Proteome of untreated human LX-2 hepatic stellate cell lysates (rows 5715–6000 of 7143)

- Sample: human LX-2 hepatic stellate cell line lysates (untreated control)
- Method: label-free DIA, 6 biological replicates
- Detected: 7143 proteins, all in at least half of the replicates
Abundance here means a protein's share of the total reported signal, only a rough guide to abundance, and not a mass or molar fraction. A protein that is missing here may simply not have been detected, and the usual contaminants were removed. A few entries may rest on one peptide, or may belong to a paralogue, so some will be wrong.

rank	gene	abundance (ppm)	detected in
5715	PDIA5	10	6/6
5716	COQ8A	10	6/6
5717	MIS18A	10	6/6
5718	FAS	10	6/6
5719	RBMX2	10	6/6
5720	PTPN18	10	5/6
5721	TTYH3	10	6/6
5722	ZDHHC17	10	6/6
5723	ARL6IP6	10	6/6
5724	MPP7	10	6/6
5725	ATG13	10	6/6
5726	ILRUN	10	6/6
5727	NT5C3A	10	6/6
5728	PPAN	10	6/6
5729	SMG5	10	6/6
5730	AZGP1	10	4/6
5731	LRRC15	10	6/6
5732	SASH1	10	5/6
5733	MEX3D	10	5/6
5734	ITPR2	10	6/6
5735	SCN11A	10	6/6
5736	HAUS2	10	6/6
5737	CRADD	10	6/6
5738	GNB5	10	6/6
5739	CHST3	10	6/6
5740	BNIP2	10	6/6
5741	B4GALT7	10	6/6
5742	CRTC2	10	6/6
5743	SIKE1	10	5/6
5744	ENTPD6	10	5/6
5745	OGDHL	10	6/6
5746	PAM16	10	5/6
5747	NUDT8	10	6/6
5748	STK17A	10	6/6
5749	TFPI	10	6/6
5750	DLG5	10	6/6
5751	PAXIP1	10	6/6
5752	ELOVL2	10	6/6
5753	CELF2	10	6/6
5754	SPG7	10	5/6
5755	PAXBP1	9.9	6/6
5756	DNTTIP1	9.9	6/6
5757	ZNF768	9.9	5/6
5758	BAZ1B	9.9	6/6
5759	FGF1	9.9	6/6
5760	NDUFAF5	9.9	6/6
5761	CWC22	9.9	5/6
5762	FAAP100	9.9	6/6
5763	KPTN	9.9	6/6
5764	UQCR11	9.9	6/6
5765	GOLIM4	9.9	6/6
5766	ENGASE	9.9	6/6
5767	LRRC17	9.9	6/6
5768	POU2F1	9.9	6/6
5769	GDAP2	9.9	6/6
5770	GTF2H1	9.8	6/6
5771	GALC	9.8	5/6
5772	RBM6	9.8	6/6
5773	PBX2	9.8	6/6
5774	SIRT5	9.8	6/6
5775	ENPP4	9.8	6/6
5776	GALNT10	9.8	6/6
5777	ARHGAP23	9.8	6/6
5778	CDYL	9.8	6/6
5779	FBXL2	9.8	6/6
5780	ARFRP1	9.8	6/6
5781	PTDSS2	9.8	6/6
5782	DNAJC6	9.8	6/6
5783	DNAJB14	9.8	6/6
5784	MGRN1	9.8	6/6
5785	NSMCE1	9.7	6/6
5786	DDX56	9.7	6/6
5787	KIAA1191	9.7	6/6
5788	REPS2	9.7	6/6
5789	PARS2	9.7	6/6
5790	ZFC3H1	9.7	6/6
5791	E2F4	9.7	5/6
5792	CAMLG	9.7	6/6
5793	EXOG	9.7	6/6
5794	BICC1	9.7	6/6
5795	ITM2B	9.7	6/6
5796	EFEMP2	9.7	6/6
5797	POP4	9.7	6/6
5798	CEP250	9.7	6/6
5799	TAF12	9.7	5/6
5800	B4GALNT1	9.7	6/6
5801	RIC8B	9.7	5/6
5802	FBXO3	9.7	6/6
5803	FOXJ2	9.7	6/6
5804	KCTD3	9.6	6/6
5805	ZC3H13	9.6	6/6
5806	PPT2	9.6	5/6
5807	RNF14	9.6	6/6
5808	LIN54	9.6	6/6
5809	MOB2	9.6	6/6
5810	ACBD6	9.6	6/6
5811	CDC42BPA	9.6	6/6
5812	SFT2D2	9.6	6/6
5813	ABL1	9.6	5/6
5814	SHISA4	9.6	6/6
5815	IVNS1ABP	9.6	6/6
5816	CLN6	9.6	5/6
5817	ROBO1	9.6	6/6
5818	MADD	9.6	6/6
5819	TSPAN5	9.6	6/6
5820	SH2B3	9.6	6/6
5821	KEAP1	9.5	6/6
5822	MYCBP2	9.5	6/6
5823	ITGB3	9.5	6/6
5824	CTDNEP1	9.5	6/6
5825	FNDC3B	9.5	6/6
5826	IFT140	9.5	6/6
5827	RIOK1	9.5	6/6
5828	ACTR8	9.5	6/6
5829	ENTPD4	9.5	6/6
5830	ANPEP	9.5	6/6
5831	APPBP2	9.5	6/6
5832	RRP1	9.5	6/6
5833	TBC1D20	9.5	6/6
5834	DGKA	9.5	6/6
5835	R3HDM2	9.5	6/6
5836	MRPL57	9.5	6/6
5837	MRPL33	9.4	6/6
5838	TPRA1	9.4	6/6
5839	AZI2	9.4	6/6
5840	TAX1BP1	9.4	5/6
5841	FAM111B	9.4	6/6
5842	SLC66A2	9.4	4/6
5843	MCUB	9.4	6/6
5844	TNFAIP1	9.4	6/6
5845	DMAP1	9.4	6/6
5846	TRAF6	9.4	4/6
5847	STC2	9.4	5/6
5848	KDM8	9.4	6/6
5849	AIRIM	9.4	5/6
5850	MAP3K4	9.4	6/6
5851	LEPROTL1	9.4	6/6
5852	TMEM237	9.4	6/6
5853	EDRF1	9.4	6/6
5854	PSRC1	9.4	6/6
5855	ATF7	9.3	6/6
5856	TMEM50A	9.3	6/6
5857	DHRS13	9.3	6/6
5858	ERI1	9.3	6/6
5859	ZBTB21	9.3	6/6
5860	BLOC1S4	9.3	5/6
5861	EP400	9.3	6/6
5862	NOCT	9.3	6/6
5863	MAZ	9.3	6/6
5864	FBXL18	9.3	6/6
5865	WNT5B	9.3	6/6
5866	C6orf120	9.3	6/6
5867	NAA38	9.3	5/6
5868	JAM2	9.3	6/6
5869	FUOM	9.3	5/6
5870	NUDT14	9.3	6/6
5871	POLG2	9.2	6/6
5872	TUBGCP5	9.2	6/6
5873	AEBP2	9.2	6/6
5874	PRMT7	9.2	5/6
5875	BLTP3A	9.2	6/6
5876	RBM33	9.2	6/6
5877	TENT2	9.2	6/6
5878	AATF	9.2	5/6
5879	ERBB4	9.2	6/6
5880	UNC93B1	9.2	6/6
5881	CAMSAP2	9.2	6/6
5882	HACE1	9.2	6/6
5883	DCUN1D4	9.2	5/6
5884	ETV3	9.2	6/6
5885	MMS22L	9.2	6/6
5886	SYT11	9.2	6/6
5887	TRAFD1	9.2	6/6
5888	EP300	9.2	6/6
5889	ZNF451	9.2	6/6
5890	IGFBP4	9.2	5/6
5891	ATF2	9.1	5/6
5892	TMEM131	9.1	6/6
5893	ERLEC1	9.1	6/6
5894	CCDC117	9.1	5/6
5895	GJA1	9.1	6/6
5896	MTG1	9.1	6/6
5897	ABL2	9.1	6/6
5898	ELF2	9.1	6/6
5899	LRCH1	9.1	6/6
5900	TSEN54	9.1	6/6
5901	MBLAC2	9.1	6/6
5902	MRPL20	9.1	6/6
5903	SSH1	9.1	6/6
5904	NCOR1	9.1	6/6
5905	STYX	9.1	6/6
5906	INTS12	9.1	6/6
5907	SUZ12	9.1	6/6
5908	PI4K2B	9.1	6/6
5909	IMP3	9.1	6/6
5910	PIK3IP1	9	6/6
5911	EFEMP1	9	6/6
5912	SMYD3	9	6/6
5913	THY1	9	6/6
5914	JOSD2	9	6/6
5915	BRIP1	9	6/6
5916	DALRD3	9	6/6
5917	SLC37A4	9	6/6
5918	TOP2B	9	6/6
5919	STEEP1	9	6/6
5920	GATC	9	6/6
5921	POGZ	8.9	6/6
5922	ADAT3	8.9	6/6
5923	CUEDC1	8.9	6/6
5924	POLD4	8.9	5/6
5925	MAEA	8.9	6/6
5926	DSCC1	8.9	6/6
5927	LIMCH1	8.9	6/6
5928	BMI1	8.9	5/6
5929	TNS2	8.9	6/6
5930	EHD3	8.9	6/6
5931	CCNC	8.9	6/6
5932	NXT2	8.9	4/6
5933	CYHR1	8.9	6/6
5934	FBXO45	8.9	6/6
5935	TUT4	8.9	5/6
5936	BEX1	8.9	5/6
5937	SPA17	8.8	5/6
5938	MAGI1	8.8	5/6
5939	EXOC6	8.8	6/6
5940	RCOR3	8.8	5/6
5941	HACL1	8.8	6/6
5942	ZNF22	8.8	6/6
5943	SEZ6L2	8.8	6/6
5944	GPT2	8.8	6/6
5945	KLHL42	8.8	6/6
5946	LTV1	8.8	6/6
5947	RWDD4	8.8	5/6
5948	DNAJC30	8.8	6/6
5949	NFATC4	8.8	6/6
5950	NBEA	8.8	6/6
5951	EEF1AKMT2	8.8	6/6
5952	ANKRD10	8.8	6/6
5953	VIRMA	8.7	6/6
5954	ATXN1L	8.7	4/6
5955	MAP3K2	8.7	6/6
5956	NOP14	8.7	6/6
5957	LRRC58	8.7	6/6
5958	NHSL2	8.7	6/6
5959	ARSB	8.7	6/6
5960	FARS2	8.7	6/6
5961	TGFBRAP1	8.7	6/6
5962	CCDC137	8.7	5/6
5963	BLOC1S6	8.7	5/6
5964	ERCC5	8.7	6/6
5965	THAP12	8.7	6/6
5966	CSF1	8.7	5/6
5967	RANGRF	8.7	5/6
5968	MMACHC	8.7	6/6
5969	DENND5B	8.7	6/6
5970	EMC8	8.6	6/6
5971	KIF22	8.6	6/6
5972	TAPBPL	8.6	6/6
5973	GTPBP2	8.6	6/6
5974	MTG2	8.6	6/6
5975	IMP4	8.6	6/6
5976	TRABD	8.6	6/6
5977	CDK13	8.6	6/6
5978	TECPR1	8.6	6/6
5979	C14orf119	8.6	5/6
5980	NOTCH1	8.6	6/6
5981	TCF3	8.6	5/6
5982	SEMA4D	8.6	6/6
5983	CDR2L	8.6	5/6
5984	C19orf12	8.5	6/6
5985	CRYBG3	8.5	6/6
5986	SCAF11	8.5	5/6
5987	YRDC	8.5	6/6
5988	NAB1	8.5	6/6
5989	TUT1	8.5	6/6
5990	SLC2A6	8.5	6/6
5991	CCNL1	8.5	6/6
5992	DOLK	8.5	6/6
5993	CUL7	8.5	6/6
5994	NADK	8.5	6/6
5995	TMEM120B	8.5	6/6
5996	FADS3	8.4	6/6
5997	DOCK11	8.4	6/6
5998	TARBP2	8.4	6/6
5999	TCEA2	8.4	6/6
6000	KATNA1	8.4	6/6